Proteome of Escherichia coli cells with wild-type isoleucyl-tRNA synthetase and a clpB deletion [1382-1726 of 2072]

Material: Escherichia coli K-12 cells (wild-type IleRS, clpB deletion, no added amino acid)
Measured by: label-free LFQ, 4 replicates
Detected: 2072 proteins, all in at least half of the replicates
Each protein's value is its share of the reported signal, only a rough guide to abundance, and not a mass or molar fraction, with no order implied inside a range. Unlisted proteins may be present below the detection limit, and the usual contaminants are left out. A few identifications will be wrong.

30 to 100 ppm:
gene	accession	description
aceK	P11071	Isocitrate dehydrogenase kinase/phosphatase
adeP	P31466	Adenine permease AdeP
allE	P75713	(S)-ureidoglycine aminohydrolase
alr	P0A6B4	Alanine racemase, biosynthetic
amiC	P63883	N-acetylmuramoyl-L-alanine amidase AmiC
ampH	P0AD70	D-alanyl-D-alanine-carboxypeptidase/endopeptidase AmpH
artQ	P0AE34	Arginine ABC transporter permease protein ArtQ
asnA	P00963	Aspartate--ammonia ligase
atpB	P0AB98	ATP synthase subunit a
barA	P0AEC5	Signal transduction histidine-protein kinase BarA
bcsG	P37659	Cellulose biosynthesis protein BcsG
bioH	P13001	Pimeloyl-[acyl-carrier protein] methyl ester esterase
btuE	P06610	Thioredoxin/glutathione peroxidase BtuE
clsB	P0AA84	Cardiolipin synthase B
cmoB	P76291	tRNA U34 carboxymethyltransferase
cnu	P64467	OriC-binding nucleoid-associated protein
cpxP	P0AE85	Periplasmic protein CpxP
csgD	P52106	CsgBAC operon transcriptional regulatory protein
csgG	P0AEA2	Curli production assembly/transport component CsgG
cstA	P15078	Peptide transporter CstA
darP	P0A8X0	Dual-action ribosomal maturation protein DarP
dcm	P0AED9	DNA-cytosine methyltransferase
dcuA	P0ABN5	C4-dicarboxylate transporter DcuA
diaA	P66817	DnaA initiator-associating protein DiaA
dicA	P06966	HTH-type transcriptional regulator DicA
dmsD	P69853	Tat proofreading chaperone DmsD
dnaE	P10443	DNA polymerase III subunit alpha
dnaG	P0ABS5	DNA primase
dsbD	P36655	Thiol:disulfide interchange protein DsbD
dut	P06968	Deoxyuridine 5'-triphosphate nucleotidohydrolase
efeB	P31545	Deferrochelatase
elaA	P0AEH3	Protein ElaA
entH	P0A8Y8	Proofreading thioesterase EntH
eutC	P19636	Ethanolamine ammonia-lyase small subunit
eutL	P76541	Bacterial microcompartment shell protein EutL
evgS	P30855	Sensor protein EvgS
fabG	P0AEK2	3-oxoacyl-[acyl-carrier-protein] reductase FabG
fadD	P69451	Long-chain-fatty-acid--CoA ligase
fadI	P76503	3-ketoacyl-CoA thiolase FadI
fecA	P13036	Fe(3+) dicitrate transport protein FecA
fecR	P23485	Ferric citrate uptake sigma factor regulator FecR
fepC	P23878	Ferric enterobactin transport ATP-binding protein FepC
fetA	P77279	Probable iron export ATP-binding protein FetA
fhuF	P39405	Ferric siderophore reductase
fic	P20605	Probable protein adenylyltransferase Fic
fnr	P0A9E5	Fumarate and nitrate reduction regulatory protein
frdB	P0AC47	Fumarate reductase iron-sulfur subunit
frmR	P0AAP3	Transcriptional repressor FrmR
ftsQ	P06136	Cell division protein FtsQ
gcvA	P0A9F6	Glycine cleavage system transcriptional activator
glcG	P0AEQ1	Protein GlcG
glnL	P0AFB5	Sensory histidine kinase/phosphatase NtrB
glnP	P0AEQ6	Glutamine transport system permease protein GlnP
glpD	P13035	Aerobic glycerol-3-phosphate dehydrogenase
glrR	P0AFU4	Transcriptional regulatory protein GlrR
gltL	P0AAG3	Glutamate/aspartate import ATP-binding protein GltL
gpr	Q46851	L-glyceraldehyde 3-phosphate reductase
grxA	P68688	Glutaredoxin 1
hcxA	P45579	Hydroxycarboxylate dehydrogenase A
hemD	P09126	Uroporphyrinogen-III synthase
hemH	P23871	Ferrochelatase
hexR	P46118	HTH-type transcriptional regulator HexR
hfq	P0A6X3	RNA-binding protein Hfq
holE	P0ABS8	DNA polymerase III subunit theta
ibpA	P0C054	Small heat shock protein IbpA
iscU	P0ACD4	Iron-sulfur cluster assembly scaffold protein IscU
lacI	P03023	Lactose operon repressor
lapA	P0ACV4	Lipopolysaccharide assembly protein A
lasT	P37005	Uncharacterized tRNA/rRNA methyltransferase LasT
ldcC	P52095	Constitutive lysine decarboxylase
lpxB	P10441	Lipid-A-disaccharide synthase
lpxM	P24205	Lipid A biosynthesis myristoyltransferase
lrhA	P36771	Probable HTH-type transcriptional regulator LrhA
lsrF	P76143	3-hydroxy-5-phosphonooxypentane-2,4-dione thiolase
macB	P75831	Macrolide export ATP-binding/permease protein MacB
malY	P23256	Protein MalY
malZ	P21517	Maltodextrin glucosidase
menA	P32166	1,4-dihydroxy-2-naphthoate octaprenyltransferase
menF	P38051	Isochorismate synthase MenF
mltB	P41052	Membrane-bound lytic murein transglycosylase B
mltC	P0C066	Membrane-bound lytic murein transglycosylase C
mltG	P28306	Endolytic murein transglycosylase
mmuM	Q47690	Homocysteine S-methyltransferase
mntR	P0A9F1	Transcriptional regulator MntR
moaD	P30748	Molybdopterin synthase sulfur carrier subunit
modE	P0A9G8	DNA-binding transcriptional dual regulator ModE
mprA	P0ACR9	Transcriptional repressor MprA
mqsA	Q46864	Antitoxin MqsA
mrr	P24202	Type IV methyl-directed restriction enzyme EcoKMrr
msrP	P76342	Protein-methionine-sulfoxide reductase catalytic subunit MsrP
mtfA	P76346	Mlc titration factor A
murI	P22634	Glutamate racemase
mutL	P23367	DNA mismatch repair protein MutL
nagK	P75959	N-acetyl-D-glucosamine kinase
nanM	P39371	N-acetylneuraminate epimerase
nikR	P0A6Z6	Nickel-responsive regulator
nirB	P08201	Nitrite reductase (NADH) large subunit
nsrR	P0AF63	HTH-type transcriptional repressor NsrR
nudJ	P0AEI6	Phosphatase NudJ
nuoH	P0AFD4	NADH-quinone oxidoreductase subunit H
paeA	P0AE45	Polyamine export protein
panE	P0A9J4	2-dehydropantoate 2-reductase
pdeK	P37649	Probable cyclic di-GMP phosphodiesterase PdeK
pdhR	P0ACL9	Pyruvate dehydrogenase complex repressor
phoB	P0AFJ5	Phosphate regulon transcriptional regulatory protein PhoB
plsC	P26647	1-acyl-sn-glycerol-3-phosphate acyltransferase
plsX	P27247	Phosphate acyltransferase
pncC	P0A6G3	Nicotinamide-nucleotide amidohydrolase PncC
potB	P0AFK4	Spermidine/putrescine transport system permease protein PotB
priA	P17888	Replication restart protein PriA
prkB	P0AEX5	Probable phosphoribulokinase
pspE	P23857	Thiosulfate sulfurtransferase PspE
ptrB	P24555	Protease 2
puuR	P0A9U6	HTH-type transcriptional regulator PuuR
racR	P76062	DNA-binding transcriptional repressor RacR
rbn	P0A8V0	Ribonuclease BN
rbsA	P04983	Ribose import ATP-binding protein RbsA
rbsD	P04982	D-ribose pyranase
rbsK	P0A9J6	Ribokinase
recC	P07648	RecBCD enzyme subunit RecC
recG	P24230	ATP-dependent DNA helicase RecG
recJ	P21893	Single-stranded-DNA-specific exonuclease RecJ
recR	P0A7H6	Recombination protein RecR
relB	P0C079	Antitoxin RelB
rfbC	P37745	dTDP-4-dehydrorhamnose 3,5-epimerase
rhtC	P0AG38	Threonine efflux protein
rihA	P41409	Pyrimidine-specific ribonucleoside hydrolase RihA
rimL	P13857	Ribosomal-protein-serine acetyltransferase
rlmD	P55135	23S rRNA (uracil(1939)-C(5))-methyltransferase RlmD
rlmG	P42596	Ribosomal RNA large subunit methyltransferase G
rlmM	P0ADR6	Ribosomal RNA large subunit methyltransferase M
rnhA	P0A7Y4	Ribonuclease HI
rnk	P0AFW4	Regulator of nucleoside diphosphate kinase
rof	P0AFW8	Protein rof
rpsT	P0A7U7	Small ribosomal subunit protein bS20
rseA	P0AFX7	Anti-sigma-E factor RseA
rsmA	P06992	Ribosomal RNA small subunit methyltransferase A
rsmB	P36929	Ribosomal RNA small subunit methyltransferase B
rsmD	P0ADX9	Ribosomal RNA small subunit methyltransferase D
rsmI	P67087	Ribosomal RNA small subunit methyltransferase I
rssB	P0AEV1	Regulator of RpoS
rsxC	P77611	Ion-translocating oxidoreductase complex subunit C
rsxG	P77285	Ion-translocating oxidoreductase complex subunit G
sapA	Q47622	Probable ABC transporter periplasmic-binding protein SapA
sbcB	P04995	Exodeoxyribonuclease I
sbcC	P13458	Nuclease SbcCD subunit C
sbmC	P33012	DNA gyrase inhibitor
shiA	P76350	Shikimate transporter
slyX	P0A8R4	Protein SlyX
srkA	P0C0K3	Stress response kinase A
sufE	P76194	Cysteine desulfuration protein SufE
syd	P0A8U0	Protein Syd
tabA	P0AF96	Toxin-antitoxin biofilm protein TabA
tag	P05100	DNA-3-methyladenine glycosylase 1
tatE	P0A843	Sec-independent protein translocase protein TatE
tcyL	P0AFT2	L-cystine transport system permease protein TcyL
tcyN	P37774	L-cystine transport system ATP-binding protein TcyN
thrP	P27837	Threonine/serine transporter ThrP
tilS	P52097	tRNA(Ile)-lysidine synthase
topB	P14294	DNA topoisomerase 3
treF	P62601	Cytoplasmic trehalase
treR	P36673	HTH-type transcriptional regulator TreR
truB	P60340	tRNA pseudouridine synthase B
tus	P16525	DNA replication terminus site-binding protein
ubiB	P0A6A0	Probable protein kinase UbiB
ubiC	P26602	Chorismate pyruvate-lyase
ugpC	P10907	sn-glycerol-3-phosphate import ATP-binding protein UgpC
ulaR	P0A9W0	HTH-type transcriptional regulator UlaR
uxuB	P39160	D-mannonate oxidoreductase
uxuR	P39161	Uxu operon transcriptional regulator
waaA	P0AC75	3-deoxy-D-manno-octulosonic acid transferase
waaG	P25740	Lipopolysaccharide glucosyltransferase WaaG
waaO	P27128	Lipopolysaccharide glucosyltransferase WaaO
waaU	P27242	Putative lipopolysaccharide heptosyltransferase 4
wecC	P27829	UDP-N-acetyl-D-mannosamine dehydrogenase
xylB	P09099	Xylulose kinase
yafV	Q47679	Omega-amidase YafV
yahJ	P77554	Uncharacterized protein YahJ
yaiA	P0AAN5	Uncharacterized protein YaiA
yajL	Q46948	Protein/nucleic acid deglycase 3
ybbA	P0A9T8	Uncharacterized ABC transporter ATP-binding protein YbbA
ybdG	P0AAT4	Mechanosensing system component YbdG
ybgC	P0A8Z3	Acyl-CoA thioester hydrolase YbgC
ybgI	P0AFP6	GTP cyclohydrolase 1 type 2 homolog
ybhK	P75767	Putative gluconeogenesis factor
ybhP	P0AAW1	Uncharacterized protein YbhP
ybjD	P75828	Uncharacterized protein YbjD
ybjI	P75809	5-amino-6-(5-phospho-D-ribitylamino)uracil phosphatase YbjI
ybjL	P60869	Putative transport protein YbjL
ycbZ	P75867	Putative Lon protease homolog
yccF	P0AB12	Inner membrane protein YccF
yceF	P0A729	7-methyl-GTP pyrophosphatase
yceM	P75931	Putative oxidoreductase YceM
yciC	P21365	UPF0259 membrane protein YciC
yciH	P08245	Uncharacterized protein YciH
yciW	P76035	Uncharacterized protein YciW
ycjG	P51981	L-Ala-D/L-Glu epimerase
ycjX	P76046	Ras-like GTPase YcjX
ydjF	P77721	Uncharacterized HTH-type transcriptional regulator YdjF
yecJ	P0AD10	Uncharacterized protein YecJ
yecM	P52007	Protein YecM
yedI	P46125	Inner membrane protein YedI
yejA	P33913	Uncharacterized protein YejA
yfcE	P67095	Phosphodiesterase YfcE
ygbI	P52598	Uncharacterized HTH-type transcriptional regulator YgbI
ygdI	P65292	Uncharacterized lipoprotein YgdI
ygdR	P65294	Uncharacterized lipoprotein YgdR
ygeA	P03813	Broad specificity amino-acid racemase YgeA
ygeR	Q46798	Uncharacterized lipoprotein YgeR
ygjR	P42599	Uncharacterized oxidoreductase YgjR
yhdE	P25536	dTTP/UTP pyrophosphatase
yhhM	P37615	Uncharacterized protein YhhM
yhjD	P37642	Inner membrane protein YhjD
yiaJ	P37671	DNA-binding transcriptional repressor YiaJ
yidB	P09996	Uncharacterized protein YidB
yiiM	P32157	Protein YiiM
yjfP	P39298	Esterase YjfP
yjjA	P18390	Uncharacterized protein YjjA
yjjU	P39407	Uncharacterized protein YjjU
yjjV	P39408	Uncharacterized metal-dependent hydrolase YjjV
ylaC	P0AAS0	Inner membrane protein YlaC
ynaI	P0AEB5	Low conductance mechanosensitive channel YnaI
ynfB	P76170	UPF0482 protein YnfB
ynfD	P76172	Uncharacterized protein YnfD
yniA	P77739	Probable ketoamine kinase YniA
ynjB	P76223	Protein YnjB
ynjE	P78067	Thiosulfate sulfurtransferase YnjE
yoaC	P64490	Uncharacterized protein YoaC
yoaH	P67338	UPF0181 protein YoaH
yobA	P0AA57	Protein YobA
yohF	P33368	Uncharacterized oxidoreductase YohF
yojI	P33941	ABC transporter ATP-binding/permease protein YojI
ypdB	P0AE39	Transcriptional regulatory protein YpdB
ypeA	P76539	Acetyltransferase YpeA
yqjE	P64585	Inner membrane protein YqjE
yrfF	P45800	Putative membrane protein IgaA homolog
ytfQ	P39325	Galactofuranose-binding protein YtfQ
zur	P0AC51	Zinc uptake regulation protein

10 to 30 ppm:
gene	accession	protein name
ampD	P13016	1,6-anhydro-N-acetylmuramyl-L-alanine amidase AmpD
appA	P07102	Phytase AppA
argR	P0A6D0	Arginine repressor
arnA	P77398	Bifunctional polymyxin resistance protein ArnA
asnC	P0ACI6	Regulatory protein AsnC
bcsE	P37657	Cyclic di-GMP binding protein BcsE
cdh	P06282	CDP-diacylglycerol pyrophosphatase
chaA	P31801	Sodium-potassium/proton antiporter ChaA
coaE	P0A6I9	Dephospho-CoA kinase
cobS	P36561	Adenosylcobinamide-GDP ribazoletransferase
csqR	P32144	HTH-type transcriptional repressor CsqR
cusS	P77485	Sensor histidine kinase CusS
deoR	P0ACK5	Deoxyribose operon repressor
dgcQ	P76330	Probable diguanylate cyclase DgcQ
dgoR	P31460	Galactonate operon transcriptional repressor
djlA	P31680	Co-chaperone protein DjlA
dnaT	P0A8J2	Replication restart protein DnaT
dusB	P0ABT5	tRNA-dihydrouridine synthase B
eco	P23827	Ecotin
epmB	P39280	L-lysine 2,3-aminomutase
exoX	P0AEK0	Exodeoxyribonuclease 10
fetB	P77307	Probable iron export permease protein FetB
fsaA	P78055	Fructose-6-phosphate aldolase 1
fumD	P0ACX5	Fumarase D
galR	P03024	HTH-type transcriptional regulator GalR
galT	P09148	Galactose-1-phosphate uridylyltransferase
gatA	P69828	PTS system galactitol-specific EIIA component
glnK	P0AC55	Nitrogen regulatory protein GlnK
gltP	P21345	Proton/glutamate-aspartate symporter
greB	P30128	Transcription elongation factor GreB
gsiC	P75798	Glutathione transport system permease protein GsiC
hda	P69931	DnaA regulatory inactivator Hda
hdfR	P0A8R9	HTH-type transcriptional regulator HdfR
hha	P0ACE3	Hemolysin expression-modulating protein Hha
holA	P28630	DNA polymerase III subunit delta
holC	P28905	DNA polymerase III subunit chi
hrpB	P37024	ATP-dependent RNA helicase HrpB
hslJ	P52644	Heat shock protein HslJ
htrL	P25666	Protein HtrL
ispD	Q46893	2-C-methyl-D-erythritol 4-phosphate cytidylyltransferase
kefC	P03819	Glutathione-regulated potassium-efflux system protein KefC
lapB	P0AB58	Lipopolysaccharide assembly protein B
lolE	P75958	Lipoprotein-releasing system transmembrane protein LolE
lptC	P0ADV9	Lipopolysaccharide export system protein LptC
menD	P17109	2-succinyl-5-enolpyruvyl-6-hydroxy-3-cyclohexene-1-carboxylate synthase
mepS	P0AFV4	Murein DD-endopeptidase MepS/Murein LD-carboxypeptidase
mlaE	P64606	Intermembrane phospholipid transport system permease protein MlaE
mlc	P50456	DNA-binding transcriptional repressor Mlc
moaE	P30749	Molybdopterin synthase catalytic subunit
mrdB	P0ABG7	Peptidoglycan glycosyltransferase MrdB
mutT	P08337	8-oxo-dGTP diphosphatase
nuoN	P0AFF0	NADH-quinone oxidoreductase subunit N
paaX	P76086	Transcriptional repressor PaaX
pabB	P05041	Aminodeoxychorismate synthase component 1
pabC	P28305	Aminodeoxychorismate lyase
pdeL	P21514	Cyclic di-GMP phosphodiesterase PdeL
pdxY	P77150	Pyridoxal kinase PdxY
pgpC	P0AD42	Phosphatidylglycerophosphatase C
pldB	P07000	Lysophospholipase L2
pnuC	P0AFK2	Nicotinamide riboside transporter PnuC
pqqU	P76115	Pyrroloquinoline quinone transporter
puuB	P37906	Gamma-glutamylputrescine oxidoreductase
queE	P64554	7-carboxy-7-deazaguanine synthase
radD	P33919	Putative DNA repair helicase RadD
ratB	P52119	UPF0125 protein RatB
rdsA	P37631	Ribosomal RNA dihydrouridine synthase
recD	P04993	RecBCD enzyme subunit RecD
rlmA	P36999	23S rRNA (guanine(745)-N(1))-methyltransferase
rluE	P75966	Ribosomal large subunit pseudouridine synthase E
rnd	P09155	Ribonuclease D
rph	P0CG19	Truncated inactive ribonuclease PH
rpiR	P0ACS7	HTH-type transcriptional regulator RpiR
sseB	P0AFZ1	Protein SseB
trmL	P0AGJ7	tRNA (cytidine(34)-2'-O)-methyltransferase
trmO	P28634	tRNA (adenine(37)-N6)-methyltransferase
tusA	P0A890	Sulfur carrier protein TusA
ubiH	P25534	2-octaprenyl-6-methoxyphenol hydroxylase
uhpA	P0AGA6	Transcriptional regulatory protein UhpA
waaB	P27127	Lipopolysaccharide 1,6-galactosyltransferase
waaJ	P27129	Lipopolysaccharide 1,2-glucosyltransferase
wecF	P56258	TDP-N-acetylfucosamine:lipid II N-acetylfucosaminyltransferase
xynR	P77300	HTH-type transcriptional regulator XynR
yaiW	P77562	Uncharacterized protein YaiW
ybbP	P77504	Uncharacterized ABC transporter permease YbbP
ybgA	P24252	Uncharacterized protein YbgA
ybjX	P75829	Uncharacterized protein YbjX
ydbH	P52645	Probable phospholipid transport protein YdbH
yddE	P37757	Uncharacterized isomerase YddE
ydeJ	P31131	Protein YdeJ
ydfZ	P64463	Putative selenoprotein YdfZ
yecA	P0AD05	Uncharacterized protein YecA
yefM	P69346	Antitoxin YefM
yegH	P76389	UPF0053 protein YegH
yejG	P0AD21	Uncharacterized protein YejG
yffB	P24178	Protein YffB
yibQ	P37691	Uncharacterized protein YibQ
yidE	P60872	Putative transport protein YidE
yidH	P0ADM0	Inner membrane protein YidH
yjdJ	P39274	Uncharacterized protein YjdJ
yjjG	P0A8Y1	Pyrimidine 5'-nucleotidase YjjG
ynbE	P64448	Outer membrane lipoprotein YnbE
ypfH	P76561	Esterase YpfH
yqgF	P0A8I1	Putative pre-16S rRNA nuclease
yraQ	P45468	UPF0718 protein YraQ
yraR	P45469	Putative NAD(P)-binding protein YraR
zntB	P64423	Zinc transport protein ZntB
zntR	P0ACS5	HTH-type transcriptional regulator ZntR